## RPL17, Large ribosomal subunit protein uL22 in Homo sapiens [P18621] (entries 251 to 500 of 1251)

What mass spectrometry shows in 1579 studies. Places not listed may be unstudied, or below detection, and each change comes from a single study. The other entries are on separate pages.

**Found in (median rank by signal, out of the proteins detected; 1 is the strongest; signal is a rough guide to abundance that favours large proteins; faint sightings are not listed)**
• NCI-H23 cells [rank 280 of 5400 (2 studies, 260 to 290)]
• Huh7 cells (Homo sapiens with Severe acute respiratory syndrome coronavirus 2) [rank 290 of 5900 (2 studies, 170 to 400)]
• T47D cells [rank 250 of 4300 (8 studies, middle half 170 to 520)]
• cardiac organoids [rank 270 of 5200 (2 studies, 220 to 330)]
• Caco-2 cells [rank 260 of 4500 (7 studies, 140 to 720)]
• skin fibroblasts [rank 240 of 3900 (10 studies, middle half 220 to 500)]
• bone marrow [rank 240 of 3800 (2 studies, 210 to 260)]
• pancreatic cancer cells [rank 300 of 6300 (3 studies, 200 to 460)]
• cancer-associated fibroblasts [rank 310 of 6700 (2 studies, 280 to 340)]
• iPSC-derived podocytes [rank 220 of 3400 (1 study)]
• NCI-H1650 cells [rank 220 of 3300 (1 study)]
• BT-20 cells [rank 300 of 6000 (2 studies, 260 to 340)]
• lentoid bodies [rank 360 of 8700 (1 study)]
• PL45 cells [rank 190 of 2500 (1 study)]
• Merkel cell carcinoma xenograft tumor (Homo sapiens with Mus musculus) [rank 400 of 11000 (1 study)]
• embryonic stem cells [rank 330 of 7100 (6 studies, 120 to 930)]
• RD cells (Homo sapiens with Enterovirus A71) [rank 200 of 2600 (1 study)]
• iPSC-derived midbrain progenitor cells [rank 320 of 6700 (1 study)]
• GSC456 glioblastoma stem cells [rank 330 of 7000 (1 study)]
• ChiPS4 cells [rank 240 of 3900 (1 study)]
• dermal fibroblasts [rank 290 of 5300 (10 studies, middle half 260 to 420)]
• SNU-C5 cells [rank 350 of 8000 (1 study)]
• CD34+ bone marrow cells [rank 250 of 4100 (1 study)]
• naive pluripotent stem cells [rank 260 of 4300 (1 study)]
• CCRF-CEM cells [rank 240 of 3600 (1 study)]
• bronchial epithelial cells [rank 240 of 3700 (3 studies, 130 to 530)]
• P12-ICHIKAWA cells [rank 230 of 3300 (1 study)]
• SK-N-BE(2) cells (Homo sapiens with Human alphaherpesvirus 3) [rank 300 of 5600 (1 study)]
• myoblasts (Homo sapiens with Zika virus) [rank 230 of 3300 (1 study)]
• ECRF24 cells [rank 230 of 3300 (1 study)]
• Caco-2 cells (Homo sapiens with Severe acute respiratory syndrome coronavirus 2) [rank 280 of 5100 (4 studies, 220 to 510)]
• testicular peritubular cells [rank 200 of 2600 (2 studies, 160 to 250)]
• brainstem organoids [rank 220 of 3000 (1 study)]
• KM12 cells [rank 300 of 5500 (2 studies, 210 to 390)]
• NUGC-4 cells [rank 200 of 2300 (1 study)]
• bone marrow reticulocytes [rank 170 of 1700 (1 study)]
• AML cells [rank 310 of 5800 (4 studies, 140 to 740)]
• bladder cancer cell lines [rank 280 of 4900 (1 study)]
• iPSC-derived cardiomyocytes [rank 280 of 4600 (8 studies, middle half 130 to 400)]
• H1688 cells [rank 190 of 2200 (1 study)]
• SK-N-BE(2) cells [rank 330 of 6600 (2 studies, 300 to 360)]
• proximal tubular epithelial cells [rank 330 of 6400 (1 study)]
• melanoma tumor [rank 210 of 2700 (1 study)]
• THP-1 macrophages (Homo sapiens with Vaccinia virus) [rank 350 of 7200 (1 study)]
• 293T cells (Homo sapiens with Severe acute respiratory syndrome coronavirus 2) [rank 360 of 7600 (1 study)]
• KCNR cells [rank 380 of 8700 (1 study)]
• WM-266-4 cells [rank 200 of 2500 (1 study)]
• MCF7-TR cells [rank 150 of 1300 (1 study)]
• mature monocyte-derived dendritic cells (Homo sapiens with human herpesvirus 1) [rank 250 of 3800 (1 study)]
• THP-1 cells [rank 280 of 4400 (19 studies, middle half 250 to 380)]
• activated CD4+ T cells [rank 240 of 3400 (1 study)]
• HK-2 cells [rank 280 of 4600 (2 studies, 240 to 330)]
• CD4+ T cells [rank 300 of 5200 (4 studies, 180 to 470)]
• KYSE-270 cells [rank 380 of 8300 (1 study)]
• N/TERT-1 keratinocytes [rank 350 of 6900 (1 study)]
• A431 cells [rank 330 of 6200 (4 studies, 120 to 1100)]
• Panc-1 cells [rank 310 of 5300 (9 studies, middle half 250 to 640)]
• MKN cells [rank 200 of 2200 (1 study)]
• PL-21 cells [rank 320 of 5700 (1 study)]
• Calu-3 cells (Homo sapiens with Severe acute respiratory syndrome coronavirus 2) [rank 360 of 7400 (3 studies, 240 to 1100)]
• 293T cells [rank 310 of 5400 (2 studies, 290 to 340)]
• colorectal cancer organoids [rank 340 of 6200 (3 studies, 140 to 510)]
• rectal cancer [rank 270 of 4000 (1 study)]
• LP-1 cells [rank 390 of 8100 (1 study)]
• alveolar type 2 epithelial cells [rank 220 of 2600 (1 study)]
• MDA-MB-468 cells [rank 320 of 5600 (5 studies, 220 to 800)]
• cartilage chondrocytes [rank 240 of 3100 (1 study)]
• A-498 cells [rank 320 of 5300 (2 studies, 210 to 420)]
• OCI-AML2 cells [rank 310 of 5200 (2 studies, 170 to 460)]
• Ishikawa cells [rank 320 of 5400 (2 studies, 280 to 350)]
• ovarian tumor [rank 370 of 7300 (3 studies, 350 to 520)]
• Hep3B2.1-7 cells [rank 350 of 6600 (1 study)]
• QBI-293 cells [rank 360 of 7000 (1 study)]
• differentiated neural progenitor cells [rank 340 of 5900 (1 study)]
• SCC-25 cells [rank 250 of 3300 (1 study)]
• gingival fibroblasts (Homo sapiens with Human alphaherpesvirus 1) [rank 320 of 5200 (1 study)]
• MDA-MB-231 cells [rank 280 of 4200 (39 studies, middle half 210 to 350)]
• urothelial cells (Homo sapiens with BK polyomavirus) [rank 380 of 7500 (1 study)]
• breast cell lines [rank 210 of 2300 (1 study)]
• BT-549 cells [rank 340 of 5900 (4 studies, 210 to 660)]
• oral squamous cell carcinoma [rank 300 of 4600 (1 study)]
• HL-60 cells [rank 300 of 4600 (6 studies, 160 to 440)]
• HFF-1 cells (Homo sapiens with Human betaherpesvirus 5) [rank 320 of 5100 (1 study)]
• MKN45 cells [rank 220 of 2400 (1 study)]
• SU.86.86 cells [rank 400 of 7900 (1 study)]
• NCI-H838 cells [rank 250 of 3100 (1 study)]
• HFFF2 cells [rank 360 of 6700 (1 study)]
• fibroblasts (Homo sapiens with human cytomegalovirus) [rank 360 of 6600 (1 study)]
• limbal epithelial stem cells [rank 290 of 4100 (1 study)]
• PEER cells [rank 260 of 3400 (1 study)]
• nasal epithelium ALI culture (Homo sapiens with Severe acute respiratory syndrome coronavirus 2) [rank 300 of 4300 (1 study)]
• HFE cells [rank 180 of 1700 (1 study)]
• SNU-423 cells [rank 370 of 6600 (1 study)]
• trophoblast stem cells [rank 330 of 5200 (2 studies, 250 to 400)]
• MM.1S cells [rank 340 of 5600 (8 studies, middle half 280 to 390)]
• naive T cells [rank 330 of 5400 (1 study)]
• PC-3 cells [rank 360 of 6400 (9 studies, middle half 310 to 410)]
• U2OS cells [rank 320 of 4800 (20 studies, middle half 270 to 510)]
• pluripotent stem cell-derived neurons [rank 290 of 4100 (1 study)]
• SKOV3-IP1 cells [rank 360 of 6300 (1 study)]
• epidermis of skin equivalent [rank 280 of 3700 (1 study)]
• Ewing sarcoma xenograft tumors (Homo sapiens with Mus musculus) [rank 340 of 5600 (1 study)]
• myotubes [rank 230 of 2500 (3 studies, 210 to 420)]
• Caki-1 cells [rank 220 of 2200 (3 studies, 180 to 640)]
• monocyte-derived mature dendritic cells (Homo sapiens with Human alphaherpesvirus 1) [rank 290 of 3900 (1 study)]
• mature monocyte-derived dendritic cells (Homo sapiens with human herpesvirus 2) [rank 290 of 3800 (1 study)]
• HCT-15 cells [rank 360 of 5900 (2 studies, 170 to 540)]
• SW1463 cells [rank 430 of 8600 (1 study)]
• U-87 MG cells [rank 330 of 5200 (4 studies, 280 to 400)]
• U251 cells [rank 340 of 5400 (3 studies, 140 to 400)]
• thymus [rank 260 of 3100 (1 study)]
• LM3 cells [rank 340 of 5300 (1 study)]
• HSB-2 cells [rank 270 of 3300 (1 study)]
• DU145 cells [rank 370 of 6200 (2 studies, 350 to 380)]
• conventional CD4+ T cells [rank 260 of 3000 (1 study)]
• dermal lymphatic endothelial cells [rank 320 of 4600 (1 study)]
• COR-L24 cells [rank 430 of 8500 (1 study)]
• OPM-2 cells [rank 430 of 8100 (1 study)]
• nasal epithelium ALI culture [rank 310 of 4300 (1 study)]
• DKFZ-BT66 cells [rank 360 of 5700 (1 study)]
• pelvis bone marrow [rank 350 of 5500 (1 study)]
• naive B cells [rank 270 of 3300 (2 studies, 250 to 300)]
• mature monocyte-derived dendritic cells [rank 290 of 3800 (1 study)]
• PNT1A cells [rank 350 of 5300 (1 study)]
• NLF cells [rank 290 of 3600 (1 study)]
• monocyte-derived mature dendritic cells [rank 300 of 3900 (1 study)]
• HLE-B3 cells [rank 330 of 4600 (1 study)]
• MCF7 cells [rank 310 of 4200 (37 studies, middle half 200 to 420)]
• SUP-T1 cells [rank 250 of 2700 (2 studies, 190 to 310)]
• memory T cells [rank 360 of 5500 (1 study)]
• kidney organoids [rank 300 of 3800 (2 studies, 220 to 380)]
• monocyte-derived mature dendritic cells (Homo sapiens with Human alphaherpesvirus 2) [rank 300 of 3900 (1 study)]
• pelvis [rank 360 of 5400 (1 study)]
• HSMM-C3 cells [rank 310 of 4100 (1 study)]
• Calu-3 cells [rank 420 of 7400 (1 study)]
• KMS-34 cells [rank 330 of 4700 (1 study)]
• DAOY cells [rank 380 of 5900 (2 studies, 120 to 630)]
• HSC-6 cells [rank 280 of 3200 (1 study)]
• hepatic stellate cells [rank 390 of 6400 (1 study)]
• urothelial cells [rank 420 of 7500 (1 study)]
• KBM-7 cells [rank 430 of 7500 (1 study)]
• N/TERT keratinocytes [rank 340 of 4700 (1 study)]
• neuroblastoma cells [rank 200 of 1600 (3 studies, 86 to 410)]
• SU-DIPGXIII cells [rank 250 of 2600 (1 study)]
• RPMI-8226 cells [rank 340 of 4900 (3 studies, 130 to 400)]
• HPDE cells [rank 250 of 2500 (1 study)]
• bone marrow-derived mesenchymal stromal cells [rank 130 of 650 (1 study)]
• liver sinusoidal endothelial cells [rank 410 of 6800 (1 study)]
• MNT-1 cells [rank 380 of 5800 (2 studies, 280 to 470)]
• HFF-1 cells (Homo sapiens with Monkeypox virus) [rank 280 of 3000 (1 study)]
• MAST109 cells [rank 470 of 8700 (1 study)]
• SK-OV-3 cells [rank 330 of 4400 (4 studies, 150 to 500)]
• RH36 cells [rank 330 of 4300 (1 study)]
• Huh7 cells (Homo sapiens with Zika virus) [rank 220 of 1800 (1 study)]
• glioblastoma stem cells [rank 280 of 2900 (2 studies, 150 to 400)]
• bone marrow mesenchymal stromal cells [rank 360 of 4800 (2 studies, 300 to 410)]
• 786-O cells [rank 210 of 1600 (3 studies, 150 to 1100)]
• Hs 578T cells [rank 380 of 5600 (2 studies, 270 to 500)]
• induced regulatory T cells [rank 300 of 3500 (1 study)]
• granulosa cells [rank 320 of 4000 (4 studies, 220 to 360)]
• A431/CCKBR cells [rank 300 of 3500 (1 study)]
• HEK293T cells (Homo sapiens with Human immunodeficiency virus 1) [rank 150 of 800 (1 study)]
• peripheral blood leukemia cells [rank 390 of 5600 (3 studies, 300 to 420)]
• lymph node [rank 230 of 2000 (1 study)]
• cardiac fibroblasts [rank 290 of 3200 (2 studies, 240 to 350)]
• DKFZ-BT40 cells [rank 390 of 5600 (1 study)]
• myoblasts [rank 270 of 2700 (2 studies, 230 to 310)]
• regulatory T cells [rank 290 of 3100 (1 study)]
• THP-1 macrophages [rank 330 of 4000 (10 studies, middle half 250 to 450)]
• coronary artery endothelial cells [rank 330 of 3900 (4 studies, 150 to 470)]
• Huh1 cells [rank 400 of 5900 (2 studies, 160 to 650)]
• CD4+ CAR-T cells [rank 380 of 5100 (1 study)]
• HaCaT cells (Homo sapiens with Human alphaherpesvirus 1) [rank 400 of 5800 (1 study)]
• medulloblastoma tumor [rank 490 of 8300 (1 study)]
• astrocytes (Homo sapiens with Human immunodeficiency virus 1 with Severe acute respiratory syndrome coronavirus 2) [rank 400 of 5600 (1 study)]
• iPSC-derived endothelial cells [rank 440 of 6700 (1 study)]
• HaCaT cells [rank 260 of 2300 (10 studies, middle half 170 to 400)]
• lung adenocarcinoma cells [rank 410 of 5600 (3 studies, 360 to 410)]
• liver metastasis [rank 450 of 7000 (1 study)]
• LNCaP cells [rank 380 of 5000 (8 studies, middle half 270 to 660)]
• Panc 10.05 cells [rank 400 of 5500 (1 study)]
• AML blasts [rank 390 of 5000 (1 study)]
• CD3+ T cells [rank 300 of 3100 (1 study)]
• pancreatic cancer cell lines [rank 320 of 3500 (1 study)]
• colon goblet cells [rank 450 of 6800 (1 study)]
• NB1 cells [rank 500 of 8300 (2 studies, 150 to 850)]
• LGG275 astrocytoma cells [rank 400 of 5300 (1 study)]
• pericytes [rank 440 of 6500 (1 study)]
• articular cartilage [rank 340 of 3800 (2 studies, 210 to 480)]
• C-28/I2 cells [rank 340 of 3800 (1 study)]
• stem cell-derived cerebral organoids [rank 410 of 5600 (1 study)]
• H4 neuroglioma cells [rank 330 of 3500 (1 study)]
• bone marrow plasma cells [rank 390 of 4900 (2 studies, 210 to 580)]
• melanoma [rank 480 of 7300 (3 studies, 410 to 680)]
• cardiac microtissue [rank 320 of 3300 (1 study)]
• U1 cells (Homo sapiens with Human immunodeficiency virus 1) [rank 450 of 6400 (1 study)]
• NT2-D1 cells [rank 390 of 4800 (1 study)]
• intervertebral disc (Homo sapiens with Mycobacterium tuberculosis) [rank 210 of 1400 (1 study)]
• prostate cancer cells [rank 380 of 4500 (4 studies, 170 to 420)]
• Huh7 cells (Homo sapiens with Poliovirus) [rank 240 of 1800 (1 study)]
• HFFF-TERT fibroblasts (Homo sapiens with Human betaherpesvirus 5) [rank 480 of 7000 (2 studies, 340 to 610)]
• induced hepatocytes [rank 440 of 5900 (1 study)]
• renal proximal tubular epithelial cells (Homo sapiens with BK polyomavirus) [rank 490 of 7500 (1 study)]
• A549 cells (Homo sapiens with Human adenovirus C serotype 5) [rank 430 of 5600 (1 study)]
• CuFi-5 cells [rank 350 of 3700 (1 study)]
• astrocytes (Homo sapiens with Severe acute respiratory syndrome coronavirus 2) [rank 430 of 5600 (1 study)]
• oral squamous cell carcinoma tissue [rank 240 of 1700 (1 study)]
• iPSC-derived neurons [rank 470 of 6800 (6 studies, 120 to 510)]
• bone marrow mesenchymal progenitor cells [rank 340 of 3500 (1 study)]
• Burkitt lymphoma tumor [rank 400 of 4900 (1 study)]
• intestinal epithelial cell monolayers [rank 430 of 5500 (1 study)]
• HFFF-TERT fibroblasts (Homo sapiens with Vaccinia virus) [rank 490 of 6900 (2 studies, 400 to 580)]
• OVCAR-8 cells [rank 450 of 6000 (3 studies, 180 to 1200)]
• brain microvascular endothelial cells [rank 410 of 4900 (5 studies, 140 to 520)]
• amniotic fluid cells [rank 310 of 2700 (1 study)]
• HepAD38 cells [rank 390 of 4400 (1 study)]
• keratinocytes [rank 380 of 4100 (6 studies, 180 to 760)]
• iPSC-derived skeletal muscle cells [rank 200 of 1200 (1 study)]
• stratum corneum [rank 350 of 3500 (1 study)]
• iPSC-derived astrocytes [rank 490 of 6800 (4 studies, 130 to 700)]
• HEK293T cells (Homo sapiens with Human immunodeficiency virus 2) [rank 170 of 820 (1 study)]
• KARPAS-45 cells [rank 350 of 3400 (1 study)]
• OMM2.5 cells [rank 350 of 3400 (1 study)]
• H226 cells [rank 340 of 3100 (1 study)]
• peripheral blood AML blasts [rank 450 of 5500 (1 study)]
• peripheral blood leukocytes [rank 380 of 4100 (1 study)]
• SUIT-2 cells [rank 290 of 2300 (2 studies, 240 to 340)]
• head and neck squamous cell carcinoma tumor [rank 580 of 9200 (1 study)]
• Hs 766T cells [rank 300 of 2400 (2 studies, 290 to 300)]
• epithelial cells [rank 320 of 2900 (1 study)]
• dermal microvascular endothelial cells [rank 500 of 6700 (2 studies, 330 to 670)]
• hepatic progenitor cells [rank 350 of 3400 (1 study)]
• aortic smooth muscle cells [rank 440 of 5300 (1 study)]
• vertebra [rank 460 of 5700 (1 study)]
• skin-derived mast cells [rank 390 of 4100 (1 study)]
• pancreatic stellate cells [rank 310 of 2600 (2 studies, 220 to 400)]
• Huh7 cells (Homo sapiens with Dengue virus) [rank 260 of 1800 (1 study)]
• bone marrow stromal stem cells [rank 370 of 3700 (1 study)]
• renal proximal tubular epithelial cells [rank 530 of 7500 (1 study)]
• IMR-32 cells [rank 340 of 3200 (1 study)]
• dental pulp stem cells [rank 400 of 4400 (1 study)]
• A549-hACE2 cells (Homo sapiens with Severe acute respiratory syndrome coronavirus 2) [rank 500 of 6700 (1 study)]
• astrocytes [rank 390 of 4000 (3 studies, 280 to 600)]
• HPB-ALL cells [rank 350 of 3200 (1 study)]
• iPSC-derived macrophages [rank 420 of 4500 (4 studies, 290 to 530)]
• AsPC-1 cells [rank 390 of 4000 (3 studies, 280 to 670)]
• HMC3 cells [rank 560 of 8100 (2 studies, 490 to 630)]
• HPAF-II cells [rank 390 of 3800 (2 studies, 270 to 500)]
• HFFF-TERT fibroblasts [rank 520 of 6900 (2 studies, 390 to 650)]
• placenta barrier model [rank 530 of 7000 (1 study)]